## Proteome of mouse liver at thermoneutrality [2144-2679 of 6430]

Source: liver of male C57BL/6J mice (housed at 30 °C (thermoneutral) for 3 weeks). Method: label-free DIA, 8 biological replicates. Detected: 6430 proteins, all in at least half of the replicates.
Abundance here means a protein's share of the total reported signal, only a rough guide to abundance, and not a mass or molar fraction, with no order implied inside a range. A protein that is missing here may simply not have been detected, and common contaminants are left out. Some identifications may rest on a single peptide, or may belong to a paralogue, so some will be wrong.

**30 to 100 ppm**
- Acyp1
- Adrm1
- Aip
- Arl3
- Cab39l
- Cds2
- Chmp2a
- Ciao3
- Cpne1
- Ctsl
- Cyp2c55
- Cyp7a1
- Gps1
- Gpx3
- Hgs
- Itih4
- Larp4
- Map2k2
- Mmaa
- Mocs2
- Mrpl10
- Mrpl34
- Mthfs
- Necap1
- Pcmt1
- Pcmtd1
- Pld3
- Rbpms
- S100a9
- Sec23b
- Tomm40
- Ube4a

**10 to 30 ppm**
- Abcb10
- Abcb4
- Abcb7
- Abcc3
- Abcc6
- Abraxas2
- Acbd3
- Acot2
- Acot3
- Acp6
- Acsl3/Acsl4
- Ada
- Ado
- Adprs
- Adsl
- Afm
- Aga
- Ahcyl2/Ahcyl1
- Ankfy1
- Anp32e
- Ap3d1
- Apoa5
- Apom
- Aqp8
- Arf6
- Arfip1
- Arhgap1
- Arhgdib
- Arhgef1
- Arpc1a
- Asah2
- Atm
- Atp13a1
- Atp2b1/Atp2b4
- Atp6v1h
- Atxn2
- Atxn2l
- Aup1
- Babam1
- Bag5
- Bag6
- Baiap2l1
- Bet1
- Bin1
- Bnip1
- Bola2
- Bri3bp
- C2cd2
- C4bpa
- C8g
- Cab39
- Ccdc22
- Cd2ap
- Cd82
- Cda
- Cdc42bpb
- Cdc73
- Cfd
- Cfi
- Chd4
- Cherp
- Chmp3
- Chmp4b
- Chordc1
- Chpt1
- Chrna4
- Ciao1
- Ciapin1
- Cideb
- Cirbp
- Clmn
- Clptm1
- Cmc2
- Cmpk2
- Cnot1
- Cnpy3
- Coa3
- Coa6
- Col14a1
- Col6a1
- Col6a2
- Colgalt1
- Commd3
- Commd8
- Cops3
- Cops7a
- Coq6
- Cpn2
- Cpsf6
- Crat
- Creld1
- Crk
- Csnk2a1
- Csrp3
- Cul2
- Cul4b/Cul4a
- Cutc
- Cyp2j6
- Cyp39a1
- Cyp3a25
- Cyp4f3/Cyp4f14
- Dap3
- Dcaf11
- Dcaf8
- Dcn
- Dctn1
- Dctn6
- Dctpp1
- Ddx21
- Ddx6
- Derl2
- Dhrs3
- Diaph1
- Dnajc1
- Dnajc11
- Dnajc19
- Dnajc8
- Dpy19l1
- Dpy30
- Drap1
- Drg1
- Drg2
- Dsg2
- Dtx3l
- Dusp3
- Dync1li1
- Ecpas
- Ecsit
- Efl1
- Ehd4/Ehd3
- Ei24
- Eif2b2
- Eif2b5
- Eif3i
- Emc10
- Emc3
- Emc4
- Emc6
- Emc7
- Emc8
- Emd
- Emilin1
- Eml2
- Epb41l2
- Epb41l5
- Eps15
- Erc1
- Erh
- Ermp1
- Ero1a
- Etfrf1
- Etnk2
- F10
- F11r
- F9
- Fbxo22
- Fbxo6
- Fdx2
- Fip1l1
- Fis1
- Fitm2
- Flii
- Flt1/Mapk1/Mapk3
- Fmo2
- FRRS1
- G6pdx
- Gabarapl1
- Gadd45gip1
- Galk2
- Ggt5
- Ghitm
- Glb1
- Gltpd2
- Gmppa
- Gnaq
- Gns
- Gosr2
- Gpld1
- Gpr143
- Gpr155
- Grb14
- Grb2
- Grsf1
- Gspt2/Gspt1
- Gstm5
- Gtf2i
- Gtpbp1
- H1-1
- H2ac21
- Habp4
- Hacd2
- Hax1
- Hdac1/Hdac2
- Herc4
- Hgsnat
- Hic2
- Hint3
- Hnrnpll
- Hnrnpul1
- Hpcal1
- Hras
- Hs1bp3
- Hspa13
- Ighg2b
- Ikbkb
- Il1rap
- Ilf3
- Ilvbl
- Inpp1
- Ints3
- Ipo4
- Iqgap1
- Ireb2
- Isoc2b
- Ist1
- Itga1
- Itga5
- Itgal
- Itm2b
- Itpr1
- Itsn1
- Jup
- Kgd4
- Kif1c/Kif1b
- Kif5b
- Kpna6/Kpna1
- Lamtor5
- Lancl1
- Lclat1
- Ldlr
- Lgals8
- Lgalsl
- Lrp11
- Lsm14a
- Lsm7
- Luc7l3
- Lyplal1
- Lzic
- Magoh/Magohb
- Man2b2
- Map1lc3a/Map1lc3b
- Map7
- Mapk14
- Mapkapk5
- Mbl1
- Mcat
- Mecp2
- Mesd
- Mgat1
- Mgat2
- Mipep
- Mlxipl
- Mocos
- Mocs1
- Mov10
- Mpi
- Mpp1
- Mrpl13
- Mrpl14
- Mrpl22
- Mrpl28
- Mrpl38
- Mrpl43
- Mrpl46
- Mrpl53
- Mrpl9
- Mrps23
- Mrps25
- Mrps27
- Mrps30
- Mrps31
- Mrps7
- Mrps9
- Msrb1
- mt-Co3
- Mta2
- Mtnd4
- Mtrex
- Mvk
- Mybbp1a
- Nadsyn1
- Nags
- Nasp
- Nat8
- Nat8f5
- Nceh1
- Nck1
- Nckap1
- Nfib/Nfia
- Nfs1
- Nhlrc2
- Nhlrc3
- Nipsnap2
- Nlrx1
- Nmi
- Nmral1
- Nop16
- Nop58
- Npc1
- Nrdc
- Nsun2
- Nt5c2
- Nt5c3a
- Nubp1
- Numa1
- Nup54
- Nutf2
- Ociad2
- Odr4
- Opa3
- Orm1
- Osbp
- Oxnad1
- Oxr1
- P01723 – Ig lambda-1 chain V region
- P03987 – Ig gamma-3 chain C region
- Pacs2
- Paf1
- Pafah2
- Paip1
- Pak2
- Palmd
- Pam16
- Pcnp
- Pdk1
- Pds5b
- Pef1
- Pex3
- Pex7
- Pfdn1
- Pfkfb2/Pfkfb1
- Pgghg
- Pgpep1
- Phkb
- Pik3r1
- Pin1
- Pin4
- Pkn1
- Plbd1
- Plscr1
- Plxnb2
- Pmvk
- Pnkd
- Pon2
- Ppm1f
- Ppm1g
- Ppp2ca
- Ppp5c
- Ppp6r3
- Prkab1
- Prmt1
- Proc
- Prorsd1
- Prox1
- Proz
- Prpf40a
- Prpf8
- Psip1
- Psmd10
- Psme4
- Psmf1
- Ptbp3
- Ptpn11
- Ptpn6
- Ptprd
- Pttg1ip
- Purb
- Rab21
- Rab32
- Rab6a
- Rab8b
- Rabggta
- Rabggtb
- Rai14
- Rala
- Raly
- Ranbp2
- Ranbp3
- Rasip1
- Rbm14
- Rbpms2/Rbpms
- Rex1bd
- Rheb
- Rhot2
- Rigi
- Rnf114
- Rnf185
- Rnf213
- Rnps1
- Rpl39
- Rsl1d1
- Rwdd1
- S100a6
- Sae1
- Sbds
- Scamp3
- Sco1
- Sco2
- Scrib
- Sdhaf2
- Sdr39u1
- Sec16b
- Sec62
- Selenof
- Selenop
- Sepsecs
- Septin11
- Serpinb6
- Serping1
- Sf3a3
- Shfl
- Shtn1
- Sirt2
- Skic8
- Slc33a1
- Slc38a4
- Slc39a14
- Slc6a6/Slc6a13/Slc6a12/…
- Slco2b1
- Slmap
- Smap1
- Smu1
- Snap47
- Snrpb/Snrpn
- Snrpd1
- Snrpd3
- Snta1/Sntb2/Sntb1
- Snw1
- Snx9
- Son
- Sptb
- Srp14
- Srrm1
- Srsf4
- Srsf9
- Ssrp1
- Stard4
- Stat3
- Strn3
- Stx7
- Sugt1
- Sult1c2
- Supt16h
- Surf1
- Sypl1
- Tap2
- Tbcb
- Tbrg4
- Tcea1
- Tcof1
- Tfr2
- Thtpa
- Thyn1
- Timm21
- Timm23
- Tinagl1
- Tjp1
- Tjp2
- Tm9sf3
- Tmed2
- Tmem11
- Tmem126a
- Tmem160
- Tmod1/Tmod3
- Tmx2
- Tns1
- Tollip
- Tom1
- Tomm22
- Tor1b
- Tppp
- Tpr
- Trabd
- Tradd
- Trip4
- Trmt10c
- Trnt1
- Tsg101
- Tspan9
- Tsr2
- Tstd3
- Ttll12
- Txndc15
- U2af1
- Ube2b
- Ube2g2
- Ube2r2
- Ube2v2
- Ubxn4
- Uchl5
- Usp19
- Usp39
- Usp4
- Vamp3/Vamp2
- Vamp4
- Vkorc1l1
- Vmp1
- Wasf2
- Wasl
- Xpo1
- Ykt6
- Zbtb8os
- Zc3h14
- Zyx